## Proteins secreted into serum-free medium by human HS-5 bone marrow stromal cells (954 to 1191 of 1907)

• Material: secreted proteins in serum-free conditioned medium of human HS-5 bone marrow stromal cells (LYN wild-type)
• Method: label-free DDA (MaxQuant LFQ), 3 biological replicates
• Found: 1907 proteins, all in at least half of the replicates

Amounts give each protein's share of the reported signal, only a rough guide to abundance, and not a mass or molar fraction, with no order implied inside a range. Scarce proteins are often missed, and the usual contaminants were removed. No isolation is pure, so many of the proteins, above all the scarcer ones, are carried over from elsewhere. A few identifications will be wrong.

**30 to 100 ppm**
symbol,name,known location
AAMP,Angio-associated migratory cell protein,cell membrane and cytoplasm
ACAA2,"3-ketoacyl-CoA thiolase, mitochondrial",mitochondrion
ACIN1,Apoptotic chromatin condensation inducer in the nucleus,nucleus and nucleoplasm
ADAM17,Disintegrin and metalloproteinase domain-containing protein 17,cell membrane
ADGRL2,Adhesion G protein-coupled receptor L2,postsynaptic cell membrane
ADI1,Acireductone dioxygenase,cytoplasm and nucleus
ADK,Adenosine kinase,nucleus and cytoplasm
AIMP1,Aminoacyl tRNA synthase complex-interacting multifunctional protein 1,nucleus and cytoplasm
ALDH1A3,Retinaldehyde dehydrogenase 3,cytoplasm
AP2A1,AP-2 complex subunit alpha-1,cell membrane and membrane
ARHGAP1,Rho GTPase-activating protein 1,cytoplasm
ARMT1,Damage-control phosphatase ARMT1,
ARPC5,Actin-related protein 2/3 complex subunit 5,cytoplasm and cytoskeleton
ATP6V1B2,"V-type proton ATPase subunit B, brain isoform",apical cell membrane and melanosome
B4GAT1,"Beta-1,4-glucuronyltransferase 1",Golgi
BAG3,BAG family molecular chaperone regulator 3,nucleus and cytoplasm
BCCIP,BRCA2 and CDKN1A-interacting protein,nucleus and cytoplasm
BLMH,Bleomycin hydrolase,cytoplasm and cytoplasmic granule
BLVRA,Biliverdin reductase A,cytoplasm and cytosol
BLVRB,Flavin reductase (NADPH),cytoplasm
BPNT1,"3'(2'),5'-bisphosphate nucleotidase 1",
BSG,Basigin,melanosome and cell membrane
BTF3L4,Transcription factor BTF3 homolog 4,
BUB3,Mitotic checkpoint protein BUB3,nucleus and chromosome
BZW2,eIF5-mimic protein 1,cytoplasm
CAPN1,Calpain-1 catalytic subunit,cytoplasm and cell membrane
CAPNS1,Calpain small subunit 1,cytoplasm and cell membrane
CAVIN1,Caveolae-associated protein 1,membrane and caveola
CBX5,Chromobox protein homolog 5,nucleus and chromosome
CCDC124,Coiled-coil domain-containing protein 124,cytoplasm and cytoskeleton
CD81,CD81 antigen,cell membrane and basolateral cell membrane
CD9,CD9 antigen,cell membrane and membrane
CDC5L,Cell division cycle 5-like protein,nucleus and cytoplasm
CDKN2A,Cyclin-dependent kinase inhibitor 2A,cytoplasm and nucleus
CFB,Complement factor B,secreted and cell surface
CHD4,Chromodomain-helicase-DNA-binding protein 4,nucleus and cytoplasm
COL16A1,Collagen alpha-1(XVI) chain,secreted and extracellular space
COLGALT1,Procollagen galactosyltransferase 1,endoplasmic reticulum
COPS5,COP9 signalosome complex subunit 5,cytoplasm and cytosol
COPS6,COP9 signalosome complex subunit 6,nucleus and cytoplasm
CORO1B,Coronin-1B,cytoplasm and cytoskeleton
CPA4,Carboxypeptidase A4,secreted
CPD,Carboxypeptidase D,cell membrane
CPE,Carboxypeptidase E,cytoplasmic vesicle and secretory vesicle
CPPED1,Serine/threonine-protein phosphatase CPPED1,cytoplasm
CRIP2,Cysteine-rich protein 2,
CRK,Adapter molecule crk,cytoplasm and cell membrane
CSTF1,Cleavage stimulation factor subunit 1,nucleus
CSTF3,Cleavage stimulation factor subunit 3,nucleus
CTPS1,CTP synthase 1,cytoplasm and cytosol
CTSH,Pro-cathepsin H,lysosome
CTSS,Cathepsin S,lysosome and secreted
CTSV,Cathepsin L2,lysosome
CUL4B,Cullin-4B,cytoplasm and nucleus
CUTA,Protein CutA,
CYB5R2,NADH-cytochrome b5 reductase 2,
CZIB,CXXC motif containing zinc binding protein,
DCTN1,Dynactin subunit 1,cytoplasm and cytoskeleton
DDAH1,"N(G),N(G)-dimethylarginine dimethylaminohydrolase 1",
DDAH2,Putative hydrolase DDAH2,cytoplasm and mitochondrion
DDX21,Nucleolar RNA helicase 2,nucleus and nucleolus
DENR,Density-regulated protein,cytoplasm
DFFA,DNA fragmentation factor subunit alpha,cytoplasm
DMKN,Dermokine,secreted
DNAJB1,DnaJ homolog subfamily B member 1,cytoplasm and nucleus
DNASE2,Deoxyribonuclease-2-alpha,lysosome
DNER,Delta and Notch-like epidermal growth factor-related receptor,cell membrane
DNM1L,Dynamin-1-like protein,cytoplasm and cytosol
DNM2,Dynamin-2,cytoplasm and cytoskeleton
DNMT1,DNA (cytosine-5)-methyltransferase 1,nucleus
DTD1,D-aminoacyl-tRNA deacylase 1,nucleus and cytoplasm
DUSP3,Dual specificity protein phosphatase 3,nucleus and cytoplasm
EFEMP1,EGF-containing fibulin-like extracellular matrix protein 1,secreted and extracellular space
EFTUD2,116 kDa U5 small nuclear ribonucleoprotein component,nucleus
EIF3F,Eukaryotic translation initiation factor 3 subunit F,cytoplasm
EIF4EBP1,Eukaryotic translation initiation factor 4E-binding protein 1,cytoplasm and nucleus
ENOPH1,Enolase-phosphatase E1,cytoplasm and nucleus
ERAP2,Endoplasmic reticulum aminopeptidase 2,endoplasmic reticulum
FAH,Fumarylacetoacetase,
FAM3C,Protein FAM3C,secreted and cytoplasmic vesicle
FAM50A,Protein FAM50A,nucleus
FARSB,Phenylalanine--tRNA ligase beta subunit,cytoplasm
FBLN7,Fibulin-7,secreted and extracellular space
FERMT2,Fermitin family homolog 2,cytoplasm and cell cortex
FUBP1,Far upstream element-binding protein 1,nucleus
GATD3,"Glutamine amidotransferase-like class 1 domain-containing protein 3, mitochondrial",mitochondrion
GLA,Alpha-galactosidase A,lysosome
GNB1,Guanine nucleotide-binding protein G(I)/G(S)/G(T) subunit beta-1,
GNPNAT1,Glucosamine 6-phosphate N-acetyltransferase,Golgi and endosome membrane
GNPTG,N-acetylglucosamine-1-phosphotransferase subunit gamma,secreted and Golgi
GOLIM4,Golgi integral membrane protein 4,Golgi and endosome membrane
GPNMB,Transmembrane glycoprotein NMB,cell membrane and melanosome membrane
GPS1,COP9 signalosome complex subunit 1,cytoplasm and nucleus
GRB2,Growth factor receptor-bound protein 2,nucleus and cytoplasm
GTF2F1,General transcription factor IIF subunit 1,nucleus
H1-5,Histone H1.5,nucleus and chromosome
HAGH,"Hydroxyacylglutathione hydrolase, mitochondrial",mitochondrion and cytoplasm
HAT1,Histone acetyltransferase type B catalytic subunit,nucleus and mitochondrion
HCFC1,Host cell factor 1,cytoplasm and nucleus
HDAC2,Histone deacetylase 2,nucleus and cytoplasm
HDGFL2,Hepatoma-derived growth factor-related protein 2,nucleus and cytoplasm
HIBADH,"3-hydroxyisobutyrate dehydrogenase, mitochondrial",mitochondrion
HK1,Hexokinase-1,mitochondrion and cytoplasm
HMGCS1,"Hydroxymethylglutaryl-CoA synthase, cytoplasmic",cytoplasm
HNRNPF,Heterogeneous nuclear ribonucleoprotein F,nucleus and nucleoplasm
HSPB1,Heat shock protein beta-1,cytoplasm and nucleus
HSPBP1,Hsp70-binding protein 1,
IARS2,"Isoleucine--tRNA ligase, mitochondrial",mitochondrion
IDI1,Isopentenyl-diphosphate Delta-isomerase 1,peroxisome
IFI30,Gamma-interferon-inducible lysosomal thiol reductase,secreted and lysosome
IFT25,Intraflagellar transport protein 25 homolog,cell projection and cilium
IL1RAP,Interleukin-1 receptor accessory protein,cell membrane and secreted
IMPA1,Inositol monophosphatase 1,cytoplasm
IMPDH2,Inosine-5'-monophosphate dehydrogenase 2,cytoplasm and nucleus
ITGA2,Integrin alpha-2,membrane
JPT1,Jupiter microtubule associated homolog 1,nucleus and cytoplasm
LRRC47,Leucine-rich repeat-containing protein 47,
LSM8,U6 snRNA-associated Sm-like protein LSm8,nucleus
MACROH2A1,Core histone macro-H2A.1,nucleus and chromosome
MFGE8,Lactadherin,membrane and secreted
MICA,MHC class I polypeptide-related sequence A,cell membrane and cytoplasm
MTDH,Protein LYRIC,endoplasmic reticulum and nucleus
MXRA8,Matrix remodeling-associated protein 8,cell membrane and cell junction
MYG1,MYG1 exonuclease,nucleus and nucleoplasm
MYH10,Myosin-10,cell projection and lamellipodium
NAA10,N-alpha-acetyltransferase 10,cytoplasm and nucleus
NAE1,NEDD8-activating enzyme E1 regulatory subunit,cell membrane
NAGA,Alpha-N-acetylgalactosaminidase,lysosome
NAGK,N-acetyl-D-glucosamine kinase,
NIT2,Omega-amidase NIT2,cytoplasm
NOMO1/NOMO3/NOMO2,BOS complex subunit NOMO1,endoplasmic reticulum
NOP2,28S rRNA (cytosine(4447)-C(5))-methyltransferase,nucleus and nucleolus
NPLOC4,Nuclear protein localization protein 4 homolog,cytoplasm and cytosol
NUDT21,Cleavage and polyadenylation specificity factor subunit 5,nucleus and cytoplasm
OAT,"Ornithine aminotransferase, mitochondrial",mitochondrion
OSMR,Oncostatin-M-specific receptor subunit beta,membrane
P4HA1,Prolyl 4-hydroxylase subunit alpha-1,endoplasmic reticulum
PARVA,Alpha-parvin,cell junction and focal adhesion
PCDHGC3,Protocadherin gamma-C3,cell membrane
PDAP1,28 kDa heat- and acid-stable phosphoprotein,
PDLIM4,PDZ and LIM domain protein 4,cytoplasm and cytoskeleton
PDLIM5,PDZ and LIM domain protein 5,postsynaptic density and presynapse
PEA15,Astrocytic phosphoprotein PEA-15,cytoplasm
PFDN1,Prefoldin subunit 1,
PFDN5,Prefoldin subunit 5,nucleus and cytoplasm
PFKP,"ATP-dependent 6-phosphofructokinase, platelet type",cytoplasm
PFN2,Profilin-2,cytoplasm and cytoskeleton
PHPT1,14 kDa phosphohistidine phosphatase,cytoplasm
PNPO,Pyridoxine-5'-phosphate oxidase,
PPA2,"Inorganic pyrophosphatase 2, mitochondrial",mitochondrion
PPIL1,Peptidyl-prolyl cis-trans isomerase-like 1,nucleus
PPIL3,Peptidyl-prolyl cis-trans isomerase-like 3,
PPM1G,Protein phosphatase 1G,cytoplasm and membrane
PPME1,Protein phosphatase methylesterase 1,
PPP1R18,Phostensin,cytoplasm and cytoskeleton
PPP1R2/PPP1R2B,Protein phosphatase inhibitor 2,
PPP1R7,Protein phosphatase 1 regulatory subunit 7,nucleus
PPP2R2A,Serine/threonine-protein phosphatase 2A 55 kDa regulatory subunit B alpha isoform,
PRCP,Lysosomal Pro-X carboxypeptidase,lysosome
PRKDC,DNA-dependent protein kinase catalytic subunit,nucleus and nucleolus
PRMT5,Protein arginine N-methyltransferase 5,cytoplasm and nucleus
PRSS23,Serine protease 23,secreted
PSG2,Pregnancy-specific beta-1-glycoprotein 2,secreted
PSMC2,26S proteasome regulatory subunit 7,cytoplasm
PSMC3,26S proteasome regulatory subunit 6A,cytoplasm and nucleus
PSMC5,26S proteasome regulatory subunit 8,cytoplasm and nucleus
PSMC6,26S proteasome regulatory subunit 10B,cytoplasm and nucleus
PSMD13,26S proteasome non-ATPase regulatory subunit 13,
PSMD4,26S proteasome non-ATPase regulatory subunit 4,
PSMD9,26S proteasome non-ATPase regulatory subunit 9,
PTPRG,Receptor-type tyrosine-protein phosphatase gamma,membrane
PTPRS,Receptor-type tyrosine-protein phosphatase S,cell membrane and cell projection
QARS1,Glutamine--tRNA ligase,cytoplasm and cytosol
QDPR,Dihydropteridine reductase,
QNG1,Queuosine 5'-phosphate N-glycosylase/hydrolase,
QSOX2,Sulfhydryl oxidase 2,membrane and secreted
RAB7A,Ras-related protein Rab-7a,cytoplasmic vesicle and phagosome membrane
RBX1,E3 ubiquitin-protein ligase RBX1,cytoplasm and nucleus
RCC2,Protein RCC2,nucleus and nucleolus
RCN3,Reticulocalbin-3,endoplasmic reticulum
RHOC,Rho-related GTP-binding protein RhoC,cell membrane and cleavage furrow
ROBO1,Roundabout homolog 1,cell membrane and cell projection
RPL13,Large ribosomal subunit protein eL13,cytoplasm
RPL27,Large ribosomal subunit protein eL27,cytoplasm and cytosol
RPL30,Large ribosomal subunit protein eL30,cytoplasm
RPL6,Large ribosomal subunit protein eL6,cytoplasm and cytosol
RPL7,Large ribosomal subunit protein uL30,cytoplasm
RPS10,Small ribosomal subunit protein eS10,cytoplasm and nucleus
RPS11,Small ribosomal subunit protein uS17,cytoplasm and nucleus
RPS14,Small ribosomal subunit protein uS11,cytoplasm and nucleus
RPS17,Small ribosomal subunit protein eS17,cytoplasm and nucleus
RPS20,Small ribosomal subunit protein uS10,cytoplasm
RPS5,Small ribosomal subunit protein uS7,cytoplasm and nucleus
RRM2,Ribonucleoside-diphosphate reductase subunit M2,cytoplasm and nucleus
RSU1,Ras suppressor protein 1,
RUVBL1,RuvB-like 1,nucleus and nucleoplasm
SEC13,Protein SEC13 homolog,cytoplasmic vesicle and copii-coated vesicle membrane
SEC31A,Protein transport protein Sec31A,cytoplasm and cytoplasmic vesicle
SERPINB1,Leukocyte elastase inhibitor,secreted and cytoplasm
SF3B4,Splicing factor 3B subunit 4,nucleus
SF3B5,Splicing factor 3B subunit 5,nucleus
SH3BGRL,Adapter SH3BGRL,cytoplasm and cytosol
SH3GL1,Endophilin-A2,cytoplasm and early endosome membrane
SIRPA/SIRPB1,Tyrosine-protein phosphatase non-receptor type substrate 1,membrane
SNX1,Sorting nexin-1,endosome membrane and Golgi
SNX6,Sorting nexin-6,early endosome and early endosome membrane
SP100,Nuclear autoantigen Sp-100,nucleus and pml body
SPAG9,C-Jun-amino-terminal kinase-interacting protein 4,cytoplasm and perinuclear region
SRGN,Serglycin,cytoplasmic granule and cytolytic granule
SRM,Spermidine synthase,
SRSF6,Serine/arginine-rich splicing factor 6,nucleus
SRSF7,Serine/arginine-rich splicing factor 7,nucleus and cytoplasm
STXBP1,Syntaxin-binding protein 1,cytoplasm and cytosol
SUMF2,Inactive C-alpha-formylglycine-generating enzyme 2,endoplasmic reticulum
TAF15,TATA-binding protein-associated factor 2N,nucleus and cytoplasm
TCOF1,Treacle protein,nucleus and nucleolus
TFG,Protein TFG,endoplasmic reticulum
TGFBR3,Transforming growth factor beta receptor type 3,cell membrane and secreted
TIPRL,TIP41-like protein,cytoplasm
TNKS1BP1,182 kDa tankyrase-1-binding protein,nucleus and cytoplasm
TOP1,DNA topoisomerase 1,nucleus and nucleolus
TP53BP1,TP53-binding protein 1,nucleus and chromosome
TPM1,Tropomyosin alpha-1 chain,cytoplasm and cytoskeleton
TPP2,Tripeptidyl-peptidase 2,cytoplasm and nucleus
TWSG1,Twisted gastrulation protein homolog 1,secreted
TXLNA,Alpha-taxilin,
UBA6,Ubiquitin-like modifier-activating enzyme 6,
UBE2K,Ubiquitin-conjugating enzyme E2 K,cytoplasm
UBE2M,NEDD8-conjugating enzyme Ubc12,
ULBP2/RAET1L/RAET1G,UL16-binding protein 2,cell membrane and endoplasmic reticulum
USP7,Ubiquitin carboxyl-terminal hydrolase 7,nucleus and cytoplasm
VAPA,Vesicle-associated membrane protein-associated protein A,endoplasmic reticulum and cell membrane
VARS1,Valine--tRNA ligase,
VGF,Neurosecretory protein VGF,secreted and cytoplasmic vesicle
VPS29,Vacuolar protein sorting-associated protein 29,cytoplasm and membrane
WDR5,WD repeat-containing protein 5,nucleus
WNT5A,Protein Wnt-5a,secreted and extracellular space
ZNF207,BUB3-interacting and GLEBS motif-containing protein ZNF207,nucleus and chromosome